Inositol-tetrakisphosphate 1-kinase (Itpk1) in Mus musculus

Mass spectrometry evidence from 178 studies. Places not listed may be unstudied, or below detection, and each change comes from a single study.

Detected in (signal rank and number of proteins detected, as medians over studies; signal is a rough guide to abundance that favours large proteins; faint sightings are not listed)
- astrocytes | #1300 of 6200 (1 study)
- intestine | #1800 of 8000 (1 study)
- midbrain | #1500 of 5100 (1 study)
- peripheral nerve | #1200 of 2900 (1 study)
- cortex | #2000 of 6700 (1 study)
- ileum | #1900 of 6100 (1 study)
- embryonic stem cells | #1800 of 5100 (22 studies, middle half 1400 to 2200)
- embryonic cerebral cortex | #2000 of 6200 (2 studies, 1800 to 2200)
- gastruloids | #1900 of 5000 (1 study)
- colon | #2600 of 8200 (4 studies, 760 to 4300)
- lens fiber cells | #1400 of 2300 (1 study)
- small intestine | #2200 of 6000 (2 studies, 1700 to 2800)
- pluripotent stem cells | #2600 of 7000 (1 study)
- hippocampus | #2500 of 6600 (13 studies, middle half 2200 to 3300)
- late 2-cell embryo | #2300 of 5200 (2 studies, 2100 to 2400)
- subcutaneous white adipose tissue | #2700 of 6900 (2 studies, 610 to 4900)
- cerebellum | #2700 of 6600 (5 studies, 1800 to 3100)
- proximal colon | #2600 of 5900 (1 study)
- activated CD4+ T cells | #2400 of 4800 (1 study)
- late 1-cell embryo | #2500 of 5200 (2 studies, 2400 to 2600)
- MII oocytes | #2500 of 5200 (2 studies, 2300 to 2700)
- striatum | #2700 of 6100 (4 studies, 1500 to 5300)
- distal colon | #2800 of 6000 (1 study)
- brain endothelial cells | #3100 of 7200 (1 study)
- forebrain | #3200 of 7600 (1 study)
- cortical neurons (Mus musculus with West Nile virus) | #2600 of 4800 (1 study)
- colon (Mus musculus with Citrobacter rodentium) | #2600 of 4700 (1 study)
- brown adipose tissue | #2900 of 5600 (6 studies, 720 to 3200)
- cecum | #2500 of 4200 (1 study)
- blood myeloid cells | #3000 of 6000 (1 study)
- cytotoxic T cells | #3200 of 6600 (1 study)
- thalamus | #3700 of 8800 (1 study)
- RAW264.7 cells | #3200 of 6200 (1 study)
- oocytes | #2400 of 3700 (1 study)
- cortico-hippocampal neurons | #2500 of 4000 (1 study)
- ML-1 cells | #3400 of 7000 (1 study)
- small intestine epithelium | #2900 of 4900 (1 study)
- Hoxb8 progenitor cells | #2800 of 4800 (1 study)
- primary neurons | #4000 of 9200 (1 study)
- colon epithelial cells | #3600 of 7300 (2 studies, 3200 to 3900)
- cortical neurons | #3100 of 5500 (5 studies, 2000 to 5400)
- spermatogonia | #3600 of 7300 (1 study)
- aorta | #2900 of 4800 (1 study)
- neuroblastoma tumor | #3900 of 8200 (2 studies, 3000 to 4800)
- sciatic nerve | #3600 of 7000 (3 studies, 3500 to 4800)
- large intestine | #3700 of 7300 (1 study)
- subcutaneous adipose tissue | #4100 of 8700 (1 study)
- Th17 cells | #3400 of 6000 (1 study)
- lung adenocarcinoma cells | #3300 of 5500 (1 study)
- intestinal crypts | #2800 of 4100 (1 study)
- visceral adipose tissue | #4100 of 8700 (1 study)
- hematopoietic progenitor cells | #3600 of 6600 (1 study)
- CGR8 cells | #3400 of 6000 (1 study)
- retina | #3500 of 6100 (5 studies, 1600 to 4400)
- testis | #4200 of 8900 (2 studies, 3600 to 4800)
- hypothalamus | #3800 of 7100 (3 studies, 3700 to 3800)
- intestinal epithelial cells | #3800 of 7300 (1 study)
- epididymal white adipose tissue | #3700 of 6700 (2 studies, 2700 to 4700)
- Th2 cells | #3900 of 7200 (1 study)
- B cells | #4000 of 7500 (1 study)
- brain | #3800 of 6700 (14 studies, middle half 3400 to 4200)
- somites | #4100 of 7500 (1 study)
- T cells | #4100 of 7400 (1 study)
- BMA3.1A7 cells | #3500 of 5500 (1 study)
- neocortex | #3500 of 5100 (1 study)
- γδT17 cells | #3800 of 6100 (1 study)
- MH22a cells | #3900 of 6300 (1 study)
- dorsal root ganglion | #4600 of 8800 (2 studies, 4300 to 5000)
- C2C12 cells | #4200 of 7200 (1 study)
- cerebral cortex | #4200 of 7000 (5 studies, 2600 to 4700)
- hippocampal neurons | #4300 of 7300 (2 studies, 4100 to 4500)
- anterior presomitic mesoderm | #4400 of 7500 (1 study)
- thymus | #4500 of 7900 (2 studies, 4300 to 4600)
- blood progenitor cells | #4600 of 8300 (1 study)
- nucleus accumbens | #3700 of 5400 (1 study)
- prefrontal cortex | #4000 of 6200 (1 study)
- posterior presomitic mesoderm | #4400 of 7400 (1 study)
- CD8+ T cells | #4300 of 6900 (6 studies, 3700 to 5000)
- adipose tissue | #4200 of 6500 (1 study)
- lung fibroblasts | #4500 of 7100 (1 study)
- podocytes | #4700 of 7400 (1 study)
- CD4+ T cells | #4700 of 7500 (2 studies, 4600 to 4900)
- liver | #4800 of 7600 (6 studies, 3100 to 5300)
- spinal cord stem cell cultures | #4800 of 7700 (1 study)
- thoracic aorta | #4900 of 7900 (1 study)
- kidney | #4600 of 6800 (1 study)
- embryo head | #5100 of 7400 (1 study)
- IMG microglial cells | #5600 of 8100 (1 study)
- glomeruli | #6700 of 9700 (1 study)
- lung | #6800 of 9700 (1 study)

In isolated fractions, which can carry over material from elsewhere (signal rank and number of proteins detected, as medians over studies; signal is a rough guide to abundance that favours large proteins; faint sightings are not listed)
- bone marrow, membranes | #2400 of 8900 (1 study)

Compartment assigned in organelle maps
- cytosol | E14TG2a cells

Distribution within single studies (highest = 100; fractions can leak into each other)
- late 2-cell embryo 100, 4-cell embryo 93, late 1-cell embryo 86, MII oocytes 79, down to blastocyst 38
- small intestine 100, large intestine 42, brain 40, stomach 24, down to kidney 12
- fractions of neural stem cells: cytosol 100, whole 67, nucleus 27

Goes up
- CD19+ B cells sorted from lymph nodes of adult C57BL/6 mice; LPS and IL-4 (24 h) vs naive: 2× (n=3)
- B cells purified from lymph nodes of adult C57BL/6 mice; anti-CD40 + IL-4 (40 h) vs naive: 4.6× (n=3)
- B cells purified from lymph nodes of adult C57BL/6 mice; anti-IgM (40 h) vs naive: 3.1× (n=3)
- B cells purified from lymph nodes of adult C57BL/6 mice; anti-IgM + anti-CD40 (40 h) vs naive: 4.9× (n=3)
- B cells purified from lymph nodes of adult C57BL/6 mice; anti-IgM + anti-CD40 + IL-4 (40 h) vs naive: 5.7× (n=3)
- B cells purified from lymph nodes of adult C57BL/6 mice; anti-IgM + IL-4 (40 h) vs naive: 6.5× (n=3)
- C2C12 mouse myotubes; T-cadherin siRNA vs control siRNA: 1.6× (n=4)
- primary CD4+ T cells from mice transduced with an empty vector; CD3/CD28 activation for 48 h vs non-stimulated, empty vector: 1.8× (n=4)
- mouse E14Tg2a embryonic stem cells; 2iL to serum/LIF for 1 day vs 2iL: 1.8× (n=3)
- mouse E14Tg2a embryonic stem cells; CHIR99021 only (PD0325901 withdrawn) for 1 day vs 2iL: 2.8× (n=3)
- mini-gut organoids grown from mouse Lgr5+ intestinal stem cells in Matrigel; differentiated enterocyte-like state (Wnt inhibition with IWP-2) vs crypt-like state (Wnt stimulation with CHIR99021): 1.6× (n=3)
- mini-gut organoids grown in Matrigel from mouse Lgr5+ intestinal stem cells; differentiated (Wnt inhibition, IWP-2) vs crypt-like (Wnt stimulation, CHIR99021): 1.6× (n=3)
- cultured mouse keratinocytes co-cultured with dermal fibroblasts; Foxn1 overexpression vs GFP control, both in normoxia: 3.5×
- cultured mouse keratinocytes co-cultured with dermal fibroblasts; Foxn1 overexpression vs GFP control, both in hypoxia: 2.8×
- kidney of mice with hepatocyte-specific Uox deletion and control mice; liver-specific Uox knockout vs control: 1.6× (n=6)
- liver of male C57BL/6J mice; cold (5 °C) vs thermoneutral (30 °C), 3 weeks: 1.6× (n=8)
- oocytes isolated from mouse ovaries; postnatal day 5 vs day 2: 5× (n=6)
- back skin of adult mice; imiquimod with vehicle gel vs vehicle gel only: 1.7× (n=6)
- spleen of C57BL/6J mice; 4 weeks vs 1 week of age: 1.5× (n=10)
- subcutaneous white adipose tissue of male C57BL/6J mice; cold (5 °C) vs thermoneutral (30 °C), 3 weeks: 1.8× (n=5)
- testis of six-week-old male C57 mice; NHWD870 (4 mg/kg, 3 weeks) vs untreated: 1.9× (n=3)

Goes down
- primary B cells from mouse lymph nodes; MYCi361 vs untreated, both activated: 2.7× (n=3)
- mouse Ba/F3 cells expressing FLT3-ITD with the insertion in the juxtamembrane domain; quizartinib (24 h) vs untreated: 1.5× (n=4)
- decellularized extracellular matrix of colon from mice; DSS colitis day 38 vs healthy: 2.4× (n=5)
- mouse embryonic fibroblasts and early iPSC colonies during reprogramming with Yamanaka factors; CYLD-deficient vs wild-type, day 3 of reprogramming: 2.2× (n=3)
- mouse embryonic stem cells (E14TG2a) differentiated towards epiblast-like cells; 48 h of epiblast-like cell induction vs untreated: 2.7× (n=4)
- mouse embryonic stem cells (E14TG2a) differentiated towards epiblast-like cells; 72 h of epiblast-like cell induction vs untreated: 3× (n=4)
- mouse E14Tg2a embryonic stem cells; epiblast-like stem cells (72 h) vs 2iL ground state: 1.9× (n=3)
- epiblast-like cells differentiated for 48 h from mouse J1 embryonic stem cells vs naive mouse J1 embryonic stem cells cultured in 2i/LIF; epiblast-like cells (48 h differentiation) vs naive embryonic stem cells, both wild type: 3.4× (n=3)
- mouse embryonic stem cell-derived gastruloids; 48 h vs 0 h: 1.9× (n=3)
- mouse embryonic stem cell-derived gastruloids; 72 h vs 0 h: 2.4× (n=3)
- mouse embryonic stem cell-derived gastruloids; 96 h vs 0 h: 2.1× (n=3)
- mouse embryonic stem cell-derived gastruloids; 120 h vs 0 h: 2× (n=3)
- mouse prostate cancer MPC3 cells; RNF185 shRNA knockdown vs empty pLKO vector control: 2× (n=3)
- sorted male germ cells from mouse testis; zygotene vs leptotene spermatocytes: 1.7× (n=3)

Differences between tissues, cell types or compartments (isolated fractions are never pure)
- Mus musculus; villi vs crypts, both pair-fed: 2.1× higher (n=7)
- Mus musculus; Lgr5-high cells vs Lgr5-low cells: 2.2× lower (n=12)
- mouse neural stem cells; nucleus vs whole cell input: 2.5× lower (n=4)
- mouse neural stem cells; nucleus vs cytosol: 3.7× lower (n=4)

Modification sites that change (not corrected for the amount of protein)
- S401 phosphorylation (Q8BYN3): mouse embryonic stem cells grown in SILAC medium; etoposide (0.5 µM, 4 h) vs untreated: 1.7× lower (n=2)